# TG 18:2_33:0

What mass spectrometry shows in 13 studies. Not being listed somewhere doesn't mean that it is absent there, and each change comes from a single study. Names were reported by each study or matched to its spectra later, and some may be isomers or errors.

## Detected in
* blood plasma (Homo sapiens) [4 studies]
* blood serum (Bos taurus) [1 study]
* blood serum (Homo sapiens) [1 study]
* umbilical cord blood plasma (Homo sapiens) [1 study]
* MCF-7 cells (Homo sapiens) [1 study]
* T-47D cells (Homo sapiens) [1 study]
* feces (Homo sapiens) [1 study]
* A549 cells (Homo sapiens) [1 study]
* bone marrow-derived macrophages (Mus musculus) [1 study]
* blood plasma (Mus musculus) [1 study]
* liver (Mus musculus) [1 study]

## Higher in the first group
* long-chain triglyceride ketogenic diet vs control diet, in plasma of mice bearing A375 human melanoma xenografts: 2.7× (n=11)
* LCT-MCT ketogenic diet vs control diet, in plasma of mice bearing A375 human melanoma xenografts: 2.9× (n=10)
* long-chain triglyceride ketogenic diet vs control diet, in plasma of mice bearing WM3000 human melanoma xenografts: 5.6× (n=12)
* LCT-MCT ketogenic diet vs control diet, in plasma of mice bearing WM3000 human melanoma xenografts: 4.9× (n=12)
* long-chain triglyceride ketogenic diet vs control diet, in plasma of mice bearing WM47 human melanoma xenografts: 2× (n=7)
* TLR3 ligand (48 h) vs no ligand, both preloaded with acetylated LDL, in bone marrow-derived macrophages from male C57BL/6J mice: 3× (n=4)
* TLR4 ligand (48 h) vs no ligand, both preloaded with acetylated LDL, in bone marrow-derived macrophages from male C57BL/6J mice: 5.2× (n=4)
* TLR7 ligand (48 h) vs no ligand, both preloaded with acetylated LDL, in bone marrow-derived macrophages from male C57BL/6J mice: 4.4× (n=4)
* TLR9 ligand (48 h) vs no ligand, both preloaded with acetylated LDL, in bone marrow-derived macrophages from male C57BL/6J mice: 1.7× (n=4)
* TLR2 ligand (24 h) vs untreated, in bone marrow-derived macrophages differentiated in culture from C57BL/6J mice: 1.7× (n=4)
* TLR3 ligand (24 h) vs untreated, in bone marrow-derived macrophages differentiated in culture from C57BL/6J mice: 3.8× (n=4)
* TLR4 ligand (24 h) vs untreated, in bone marrow-derived macrophages differentiated in culture from C57BL/6J mice: 2.4× (n=4)

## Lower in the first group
* palbociclib (200 nM, 7 days) vs DMSO, in human MCF-7 breast cancer cells: 1.9× (n=4)